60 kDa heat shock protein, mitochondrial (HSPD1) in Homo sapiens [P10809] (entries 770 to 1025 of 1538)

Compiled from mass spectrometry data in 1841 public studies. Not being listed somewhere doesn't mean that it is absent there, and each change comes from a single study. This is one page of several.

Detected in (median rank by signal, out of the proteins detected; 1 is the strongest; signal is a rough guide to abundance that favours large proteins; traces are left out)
• urinary bladder	no. 130 of 3100 (2 studies, 26 to 240)
• esophagus	no. 120 of 2800 (6 studies, 41 to 320)
• bone marrow mesenchymal progenitor cells	no. 140 of 3500 (1 study)
• LN-18 cells	no. 120 of 2300 (1 study)
• epidermis	no. 100 of 1900 (5 studies, 92 to 350)
• kidney tubules	no. 170 of 5000 (1 study)
• gastric tumor tissue immune cells	no. 100 of 1600 (1 study)
• occipital artery	no. 160 of 4200 (1 study)
• coronary artery	no. 76 of 880 (1 study)
• cerebral thrombus	no. 59 of 530 (1 study)
• vertebra bone marrow	no. 190 of 5400 (1 study)
• MRC-5 cells	no. 160 of 3500 (3 studies, 150 to 280)
• platelets	no. 150 of 3100 (7 studies, 110 to 590)
• K029A cells	no. 220 of 6600 (1 study)
• pelvis bone marrow	no. 200 of 5500 (1 study)
• kidney stone	no. 54 of 400 (1 study)
• nasal mucosa	no. 130 of 2400 (2 studies, 100 to 160)
• pelvis	no. 200 of 5400 (1 study)
• BEAS-2B cells	no. 140 of 2500 (3 studies, 57 to 180)
• KKU-100 cells	no. 31 of 130 (1 study)
• parietal cortex	no. 170 of 3700 (1 study)
• sperm	no. 140 of 2600 (9 studies, middle half 110 to 180)
• right atrial appendage	no. 180 of 3900 (1 study)
• myoblasts (Homo sapiens with Zika virus)	no. 160 of 3300 (1 study)
• thoracic aorta	no. 240 of 6800 (1 study)
• HFF-1 cells (Homo sapiens with Monkeypox virus)	no. 160 of 3000 (1 study)
• breast	no. 140 of 2300 (6 studies, 81 to 240)
• glomerulus	no. 120 of 1600 (6 studies, 88 to 230)
• mature monocyte-derived dendritic cells (Homo sapiens with human herpesvirus 1)	no. 180 of 3800 (1 study)
• thyroid gland	no. 190 of 4000 (3 studies, 160 to 220)
• gingival fibroblasts (Homo sapiens with Human alphaherpesvirus 1)	no. 220 of 5200 (1 study)
• white matter	no. 140 of 2000 (6 studies, 51 to 180)
• cerebellar cortex	no. 100 of 1100 (2 studies, 44 to 160)
• subcutaneous adipose tissue	no. 170 of 3100 (4 studies, 150 to 240)
• adipose-derived stem cells	no. 170 of 3100 (1 study)
• IMR-90 cells	no. 270 of 7500 (1 study)
• temporal artery	no. 200 of 4200 (1 study)
• tonsil	no. 190 of 3600 (2 studies, 130 to 250)
• macrophages	no. 190 of 3600 (2 studies, 170 to 220)
• B cells	no. 170 of 2900 (3 studies, 81 to 340)
• cortex-derived Silk-Ovarioids	no. 78 of 580 (1 study)
• decidua	no. 140 of 1900 (1 study)
• breast lobules	no. 98 of 900 (1 study)
• lung	no. 180 of 2900 (10 studies, middle half 93 to 240)
• meningioma	no. 110 of 1100 (3 studies, 67 to 110)
• thyroid	no. 150 of 1900 (3 studies, 72 to 300)
• lung airway cells	no. 130 of 1500 (1 study)
• epidermis of skin equivalent	no. 200 of 3700 (1 study)
• heart	no. 160 of 2400 (6 studies, 20 to 500)
• olfactory mucosa	no. 200 of 3300 (1 study)
• bile duct	no. 190 of 2800 (2 studies, 50 to 320)
• hippocampal graft (Homo sapiens with Mus musculus)	no. 310 of 7600 (1 study)
• oral squamous cell carcinoma tissue	no. 150 of 1700 (1 study)
• intervertebral disc (Homo sapiens with Mycobacterium tuberculosis)	no. 140 of 1400 (1 study)
• medulla-derived Silk-Ovarioids	no. 89 of 580 (1 study)
• temporal lobe	no. 230 of 3800 (1 study)
• dental pulp	no. 110 of 870 (1 study)
• visceral adipose tissue	no. 180 of 2300 (3 studies, 170 to 200)
• anterior lens capsule	no. 300 of 5500 (1 study)
• prostate	no. 200 of 2500 (5 studies, 69 to 260)
• skeletal muscle fibers	no. 190 of 2200 (7 studies, 48 to 480)
• alveoli	no. 160 of 1400 (1 study)
• ovary	no. 260 of 3600 (2 studies, 190 to 320)
• dermis	no. 210 of 2300 (3 studies, 120 to 440)
• mitral valve	no. 190 of 1900 (2 studies, 110 to 270)
• TIG-3 cells	no. 360 of 6700 (1 study)
• carotid artery	no. 200 of 2200 (1 study)
• skin	no. 190 of 1800 (15 studies, middle half 150 to 250)
• oral squamous cell carcinoma	no. 300 of 4600 (1 study)
• inner foreskin	no. 110 of 580 (1 study)
• spinal cord	no. 130 of 820 (1 study)
• gingiva	no. 180 of 1400 (1 study)
• skull	no. 300 of 4200 (2 studies, 150 to 450)
• sural nerve	no. 140 of 920 (1 study)
• outer foreskin	no. 110 of 600 (1 study)
• articular chondrocytes	no. 290 of 4000 (2 studies, 220 to 370)
• muscle-tendon tissue	no. 260 of 3000 (1 study)
• duodenum	no. 170 of 1300 (2 studies, 140 to 210)
• pancreatic tumor stroma	no. 210 of 1900 (1 study)
• melanoma tumor	no. 260 of 2700 (1 study)
• uterosacral ligament	no. 150 of 870 (1 study)
• glomeruli	no. 140 of 790 (5 studies, 77 to 260)
• jejunum	no. 65 of 160 (1 study)
• blood neutrophils	no. 300 of 3500 (10 studies, middle half 270 to 410)
• infrarenal aorta	no. 250 of 2300 (1 study)
• medial ganglionic eminence	no. 140 of 760 (1 study)
• endometrial organoids	no. 170 of 1100 (1 study)
• articular cartilage	no. 330 of 3800 (2 studies, 120 to 540)
• meninges	no. 280 of 2800 (2 studies, 110 to 450)
• circulating osteoprogenitor cells	no. 280 of 2900 (1 study)
• anus	no. 270 of 2600 (1 study)
• white blood cells	no. 250 of 2100 (2 studies, 240 to 260)
• neutrophils	no. 290 of 2900 (5 studies, 120 to 470)
• skeletal muscle	no. 250 of 2100 (17 studies, middle half 200 to 270)
• skull bone marrow	no. 360 of 4300 (1 study)
• fibroblastic foci	no. 250 of 2000 (2 studies, 160 to 350)
• umbilical artery	no. 130 of 500 (1 study)
• type 1 skeletal muscle fibers	no. 250 of 1900 (1 study)
• lymph node	no. 260 of 2000 (1 study)
• maternal-fetal contact region	no. 200 of 1200 (1 study)
• embryo	no. 200 of 1200 (1 study)
• lateral ganglionic eminence	no. 170 of 770 (1 study)
• cerebellar white matter	no. 180 of 890 (1 study)
• epiretinal membrane	no. 210 of 1200 (1 study)
• vestibular schwannoma	no. 140 of 530 (1 study)
• mural thrombus	no. 260 of 1700 (1 study)
• gastric tumor stroma	no. 250 of 1500 (1 study)
• lung alveoli	no. 260 of 1700 (1 study)
• dorsal subventricular zone	no. 180 of 770 (1 study)
• seminal vesicle	no. 280 of 1800 (1 study)
• intermediate monocytes	no. 430 of 4100 (1 study)
• peripheral nerve	no. 140 of 450 (1 study)
• intervertebral disc	no. 250 of 1400 (1 study)
• mammary gland	no. 210 of 950 (1 study)
• brain parenchyma	no. 160 of 570 (1 study)
• carotid atherosclerotic plaque	no. 380 of 3000 (2 studies, 150 to 600)
• amnion	no. 320 of 2100 (1 study)
• jaw bone	no. 100 of 190 (1 study)
• type 2 skeletal muscle fibers	no. 330 of 1900 (1 study)
• cervix	no. 160 of 460 (1 study)
• SNU-475 cells	no. 250 of 1000 (1 study)
• sonicate fluid	no. 340 of 1900 (2 studies, 160 to 520)
• femoral artery	no. 480 of 3600 (1 study)
• trigeminal ganglion	no. 380 of 2300 (1 study)
• mature scar	no. 300 of 1400 (1 study)
• intracranial artery	no. 160 of 420 (1 study)
• neural retina	no. 230 of 810 (1 study)
• lymph node perfusate	no. 320 of 1500 (1 study)
• sputum	no. 350 of 1800 (3 studies, 270 to 590)
• appendix	no. 380 of 2000 (1 study)
• thrombus	no. 360 of 1800 (2 studies, 330 to 390)
• brain capillary	no. 180 of 390 (1 study)
• striatum	no. 260 of 840 (1 study)
• leukocytes	no. 270 of 880 (1 study)
• hair shaft	no. 190 of 440 (2 studies, 140 to 240)
• buccal epithelial cells	no. 200 of 440 (1 study)
• aortic valve	no. 580 of 3800 (1 study)
• subplate	no. 280 of 830 (1 study)
• cultured adipocytes	no. 740 of 6000 (1 study)
• saliva	no. 290 of 900 (3 studies, 260 to 540)
• intestine	no. 480 of 2400 (2 studies, 320 to 640)
• blood	no. 580 of 3400 (1 study)
• skin dermal-epidermal junction	no. 300 of 920 (1 study)
• upper respiratory tract swabs (Homo sapiens with Severe acute respiratory syndrome coronavirus 2)	no. 360 of 1200 (1 study)
• gingival crevicular fluid (Homo sapiens with microbial community)	no. 530 of 2500 (1 study)
• lung fibroblasts on scaffold	no. 220 of 390 (1 study)
• stratum corneum	no. 650 of 3500 (1 study)
• cartilage	no. 280 of 620 (1 study)
• peritoneum	no. 210 of 320 (1 study)
• uterine fluid	no. 590 of 2400 (1 study)
• vertebral bone marrow	no. 330 of 760 (1 study)
• abdominal aorta	no. 300 of 600 (1 study)
• nasal secretions	no. 470 of 1400 (1 study)
• amniotic fluid cells	no. 610 of 2200 (2 studies, 14 to 1200)
• saliva (microbial community with Homo sapiens)	no. 440 of 1100 (1 study)
• cerebral arteries	no. 280 of 430 (1 study)
• dermal interstitial fluid	no. 480 of 1300 (1 study)
• spleen	no. 790 of 3200 (1 study)
• bronchoalveolar lavage fluid	no. 540 of 1400 (4 studies, 170 to 1100)
• chorionic villus	no. 380 of 680 (1 study)
• tear fluid and conjunctival cells	no. 490 of 1100 (1 study)
• reticulocytes	no. 520 of 1200 (1 study)
• bile	no. 690 of 2000 (2 studies, 590 to 790)
• inner limiting membrane	no. 410 of 670 (1 study)
• surgical drain fluid	no. 650 of 1700 (1 study)
• ocular surface	no. 640 of 1600 (1 study)
• menstrual blood-derived mesenchymal stem cells	no. 610 of 1300 (1 study)
• blood plasma	no. 440 of 650 (4 studies, 230 to 700)
• arterial media	no. 460 of 670 (1 study)
• aqueous humor	no. 520 of 840 (2 studies, 400 to 640)
• urine	no. 890 of 2500 (2 studies, 450 to 1300)
• Hs68 cells	no. 720 of 1200 (1 study)
• tear fluid	no. 1100 of 2800 (4 studies, 590 to 1500)
• outer annulus fibrosus	no. 840 of 1500 (1 study)
• cerebrospinal fluid	no. 860 of 1300 (2 studies, 660 to 1100)
• infected red blood cells (Plasmodium falciparum with Homo sapiens)	no. 1300 of 1900 (1 study)
• dental plaque (microbial community with Homo sapiens)	no. 1500 of 2500 (1 study)
• tumor interstitial fluid	no. 1500 of 2200 (1 study)

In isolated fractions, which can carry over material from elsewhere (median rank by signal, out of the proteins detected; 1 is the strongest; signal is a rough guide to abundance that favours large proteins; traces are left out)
• induced pluripotent stem cells, mitochondria-enriched membranes	no. 1 of 3300 (1 study)
• SH-SY5Y cells, mitochondria	no. 1 of 3000 (1 study)
• HEK293 cells, mitochondria	no. 1 of 2900 (7 studies, 1 to 13)
• HEK293T cells, mitochondria	no. 1 of 2800 (3 studies, 1 to 6)
• HAP1 cells, mitochondria	no. 1 of 2700 (1 study)
• HepG2 cells, mitochondria	no. 1 of 1700 (1 study)
• MDA-MB-231 cells, membranes	no. 2 of 4300 (1 study)
• HEK293 cells, soluble fraction	no. 2 of 4300 (1 study)
• U2OS cells, mitochondria-enriched membranes	no. 2 of 3900 (1 study)
• U2OS cells, mitochondrial membranes	no. 2 of 3600 (1 study)
• HEK293F cells, microsomes	no. 2 of 3500 (1 study)
• K562 cells, mitochondria soluble fraction	no. 2 of 2200 (1 study)
• HD-MB03 cells, nucleus	no. 2 of 2200 (1 study)
• U2OS cells, mitochondria	no. 2 of 2100 (1 study)
• PC-3 cells, membranes	no. 4 of 4600 (1 study)
• MCF-12F cells, mitochondria	no. 3 of 2100 (1 study)
• K562 cells, mitochondria	no. 4 of 3100 (1 study)
• liver, mitochondria	no. 2 of 480 (1 study)
• pancreatic cancer cell lines, nucleus	no. 5 of 2800 (1 study)
• K562 cells, lysosomes	no. 7 of 3700 (1 study)
• fibroblasts, mitochondria	no. 6 of 2300 (1 study)
• HEK293T cells, mitoribosomes	no. 3 of 580 (1 study)
• HEK293 cells, nucleoplasm	no. 8 of 3700 (2 studies, 5 to 11)
• HCT116 cells, cytoplasm	no. 8 of 3000 (2 studies, 1 to 14)
• C-33 A cells, cytoplasm	no. 7 of 2300 (1 study)
• K562 cells, mitochondria insoluble fraction	no. 8 of 2700 (1 study)
• kidney organoids, cellular fraction	no. 10 of 4100 (1 study)
• Caco-2 cells, membranes	no. 8 of 2600 (1 study)
• MIA PaCa-2 cells, soluble fraction	no. 7 of 2000 (1 study)
• MCF7 cells, membrane and organelle fraction	no. 7 of 1800 (1 study)
• pancreatic cancer cell lines, cell surface	no. 10 of 3600 (1 study)
• HCT116 cells, mitochondria	no. 8 of 1900 (2 studies, 1 to 14)
• umbilical vein endothelial cells, mitochondria (Homo sapiens with Acinetobacter baumannii)	no. 9 of 2600 (1 study)
• substantia nigra, synaptosomes	no. 6 of 1100 (1 study)
• umbilical vein endothelial cells, mitochondria	no. 10 of 2900 (1 study)
• HCT116 cells, membranes	no. 12 of 3100 (2 studies, 8 to 15)
• HEK293T cells, lysosomes	no. 11 of 2700 (1 study)
• Huh7 cells, cytoplasm	no. 17 of 5700 (1 study)
• glioblastoma cells, mitochondria-associated membranes	no. 21 of 7500 (1 study)
• trophectoderm stem cells, cell surface	no. 8 of 1000 (1 study)
• MCF7 cells, nucleus	no. 8 of 980 (1 study)
• LAPC-4 cells, extracellular vesicles	no. 20 of 5600 (1 study)
• K562 cells, NP-40-soluble fraction	no. 20 of 5400 (1 study)
• fibroblasts, organelles (Homo sapiens with Murine respirovirus)	no. 23 of 6700 (1 study)
• fibroblasts, organelles	no. 23 of 6700 (1 study)
• T47D cells, mitochondria	no. 13 of 2100 (1 study)
• 16HBE14o- cells, microvesicles	no. 18 of 3800 (1 study)
• SH-SY5Y cells, extracellular neuromelanin-like granules	no. 13 of 1900 (1 study)
• HEK293T cells, FUS droplets	no. 15 of 2400 (1 study)
• MDA-MB-231 cells, mitochondria	no. 15 of 2100 (1 study)
• iPSC-derived cortical neurons, insoluble fraction	no. 19 of 3200 (1 study)
• BV-173 cells, cell surface	no. 17 of 2500 (1 study)
• MOLM-13 cells, mitochondria	no. 16 of 2100 (1 study)
• trophectoderm stem cells, nanovesicles	no. 16 of 2100 (1 study)
• HCC4018 cells, culture medium	no. 14 of 1500 (1 study)
• SiHa cells, cytoplasm	no. 17 of 2200 (1 study)
• fibroblasts, nucleus	no. 34 of 6600 (1 study)
• HEK293F cells, cytoplasm	no. 32 of 5700 (1 study)
• adipocytes, mitochondria	no. 19 of 2000 (1 study)
• fibroblasts, mitochondria-enriched membranes	no. 24 of 3100 (1 study)
• RKO cells, culture medium	no. 21 of 2200 (1 study)
• NCCIT cells, membranes	no. 27 of 3400 (1 study)
• iPSC-derived motor neurons, synaptosomes	no. 27 of 3300 (1 study)
• kidney organoids, extracellular matrix	no. 28 of 3500 (1 study)
• RPMI 8226 cells, cell surface	no. 26 of 2900 (2 studies, 25 to 26)
• fibroblasts, nucleus (Homo sapiens with Murine respirovirus)	no. 39 of 6600 (1 study)
• podocytes, integrin adhesion complexes	no. 8 of 280 (1 study)
• BLaER1 cells, chromatin	no. 34 of 4800 (1 study)
• PLB-985 cells, extracellular vesicles	no. 20 of 1500 (1 study)
• apoptotic bodies, extracellular vesicles	no. 25 of 2200 (1 study)
• lung cancer cell lines, culture medium	no. 34 of 4100 (1 study)
• activated naive B cells, membranes	no. 9 of 290 (1 study)
• SK-N-BE(2)-C cells, plasma membrane	no. 38 of 4900 (1 study)
• kidney tubulointerstitium, cellular fraction	no. 25 of 2000 (1 study)
• metastatic melanoma tissue, extracellular vesicles	no. 45 of 6000 (1 study)
• cerebral cortex, synaptoneurosomes	no. 44 of 5400 (1 study)
• PLB-985 cells, extracellular vesicles (Homo sapiens with Aspergillus fumigatus)	no. 24 of 1500 (1 study)
• Jurkat cells, nucleus	no. 27 of 1900 (1 study)